== Myomesin 2 (Myom2), Mus musculus [Q14BI5] ==

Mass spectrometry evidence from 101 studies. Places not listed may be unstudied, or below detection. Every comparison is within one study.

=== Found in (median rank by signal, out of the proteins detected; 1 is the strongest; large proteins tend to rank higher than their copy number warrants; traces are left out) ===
- left atrium	#15 of 5500 (1 study)
- right atrium	#19 of 5500 (1 study)
- muscle	#14 of 2200 (2 studies, 13 to 15)
- rectus femoris muscle	#18 of 2700 (1 study)
- triceps brachii muscle	#19 of 2000 (1 study)
- skeletal muscle	#34 of 2700 (12 studies, middle half 14 to 66)
- quadriceps muscle	#44 of 3100 (3 studies, 10 to 96)
- tibialis anterior muscle	#36 of 2000 (3 studies, 20 to 51)
- plantaris muscle	#17 of 300 (1 study)
- heart	#84 of 3400 (30 studies, middle half 40 to 140)
- heart infarct border zone	#79 of 2900 (1 study)
- right ventricle	#110 of 4900 (3 studies, 58 to 180)
- left ventricle	#94 of 3400 (4 studies, 44 to 180)
- cardiomyocytes	#72 of 1400 (2 studies, 62 to 82)
- soleus muscle	#190 of 3900 (4 studies, 56 to 270)
- skeletal muscle fibers	#130 of 1500 (3 studies, 56 to 210)
- back skin	#380 of 3600 (1 study)
- forepaw	#690 of 3500 (1 study)
- large intestine	#1200 of 7300 (1 study)
- skin	#1100 of 5400 (2 studies, 750 to 1400)
- thoracic aorta	#1300 of 7900 (1 study)
- stomach	#1300 of 7100 (1 study)
- ear dermis	#870 of 2000 (1 study)
- lineage-negative bone marrow cells	#1200 of 4000 (1 study)
- bone marrow	#1000 of 2600 (3 studies, 590 to 1200)
- tendon	#960 of 2300 (1 study)
- lung	#1700 of 6300 (8 studies, middle half 1000 to 2200)
- brown adipose tissue	#1200 of 2600 (5 studies, 620 to 2000)
- intestine	#1600 of 4500 (1 study)
- pelvis	#1900 of 6100 (1 study)
- back skin dermis	#1100 of 1900 (1 study)
- morula	#1500 of 3300 (1 study)
- glomeruli	#2900 of 9700 (1 study)
- forearm bone	#2700 of 6400 (1 study)
- subcutaneous white adipose tissue	#2900 of 6100 (1 study)
- primary myoblasts	#2600 of 4100 (1 study)
- adipose tissue	#3300 of 6500 (1 study)
- gonadal adipose tissue	#3400 of 6400 (1 study)
- full-grown oocytes	#2800 of 4200 (1 study)
- CD4+ T cells	#3800 of 7200 (2 studies, 3100 to 4500)
- kidney glomerulus	#5400 of 8800 (1 study)

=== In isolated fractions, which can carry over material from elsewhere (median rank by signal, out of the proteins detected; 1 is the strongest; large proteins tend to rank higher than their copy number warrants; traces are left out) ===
- gastrocnemius muscle, soluble fraction	#16 of 4300 (1 study)
- heart left ventricle, soluble fraction	#34 of 3800 (1 study)
- skeletal muscle, insoluble fraction	#26 of 1800 (1 study)
- skeletal muscle, integral membranes	#38 of 1100 (1 study)
- skeletal muscle, soluble fraction	#67 of 3100 (1 study)
- brown adipose tissue, mitochondria	#310 of 2900 (2 studies, 280 to 340)
- heart, integral membranes	#220 of 1100 (1 study)
- heart, mitochondria	#300 of 1300 (4 studies, 240 to 340)
- heart, membranes	#520 of 2700 (1 study)
- lung, nuclear extract	#1400 of 7400 (1 study)

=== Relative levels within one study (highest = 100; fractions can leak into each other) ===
- skeletal muscle 100, heart 26, kidney 3, large intestine 3, down to lung 1

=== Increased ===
- postnatal day 15 vs day 10 [oocytes isolated from mouse ovaries]: 7.7× (n=6)
- ERK inhibitor (24 h) vs DMSO [primary myoblasts isolated from mouse gastrocnemius muscle and expanded in culture]: 16× (n=3)
- homozygous R349P desmin knock-in vs wild type, type IIa fibers [laser-microdissected type IIa fibers of soleus and tibialis anterior muscle from mice]: 2.9× (n=3)

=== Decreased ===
- Ssbp1 knockout vs control [ultrapure mitochondria isolated from hearts of 17-week-old mice]: 3.4× (n=5)
- heterozygous Chchd10 mutant knock-in vs wild type [heart tissue of mice]: 1.7× (n=4)
- Barth syndrome model vs wild type, both given solvent [heart tissue of mice]: 1.8× (n=3)
- AAV wild-type Rbm20 vs PBS, in wild-type mice [hearts of mice]: 1.3× (n=4)
- Rbm20 knockout vs wild type [NP-40 soluble fraction of left ventricles of 14-17 week old mice]: 1.4× (n=4)
- 4F mini-oocytes (day 21) vs in vivo fully grown oocytes [oocyte-like cells (mini-oocytes) induced in culture from mouse embryonic stem cells vs fully grown oocytes collected from ovaries of mice]: 6.2× (n=3)
- 8F mini-oocytes (day 21) vs in vivo fully grown oocytes [oocyte-like cells (mini-oocytes) induced in culture from mouse embryonic stem cells vs fully grown oocytes collected from ovaries of mice]: 7.8× (n=3)
- high-fat diet, L-NAME and chronic hypoxia vs standard chow diet [right ventricle of adult mice]: 1.6× (n=4)

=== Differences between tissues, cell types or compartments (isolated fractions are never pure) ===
- lung vs liver, ZT10 [Mus musculus nuclear extract]: 4× higher (n=3)
- type IIa vs type I fibers [myosin-heavy-chain-immunolabeled, laser-microdissected skeletal muscle fibers from soleus and tibialis anterior of wild-type mice]: 1.9× higher (n=13)
- type IIb vs type I fibers [myosin-heavy-chain-immunolabeled, laser-microdissected skeletal muscle fibers from soleus and tibialis anterior of wild-type mice]: 8.4× higher (n=15)
- type IIx vs type I fibers [myosin-heavy-chain-immunolabeled, laser-microdissected skeletal muscle fibers from soleus and tibialis anterior of wild-type mice]: 4.9× higher (n=13)

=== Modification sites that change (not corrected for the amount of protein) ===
- K1296 ubiquitylation (GlyGly on lysine) (Q14BI5): MuRF1 overexpression vs empty vector control [tibialis anterior muscle of adult C57BL/6 mice electroporated with plasmid]: 1.9× higher (n=4)
- K1309 ubiquitylation (GlyGly on lysine) (Q14BI5): MuRF1 overexpression vs empty vector control [tibialis anterior muscle of adult C57BL/6 mice electroporated with plasmid]: 2× higher (n=4)
- K324 ubiquitylation (GlyGly on lysine) (Q14BI5): MuRF1 overexpression vs empty vector control [tibialis anterior muscle of adult C57BL/6 mice electroporated with plasmid]: 2× lower (n=4)
- K548 ubiquitylation (GlyGly on lysine) (Q14BI5): MuRF1 overexpression vs empty vector control [tibialis anterior muscle of adult C57BL/6 mice electroporated with plasmid]: 1.7× lower (n=4)
- K625 ubiquitylation (GlyGly on lysine) (Q14BI5): MuRF1 overexpression vs empty vector control [tibialis anterior muscle of adult C57BL/6 mice electroporated with plasmid]: 1.8× lower (n=4)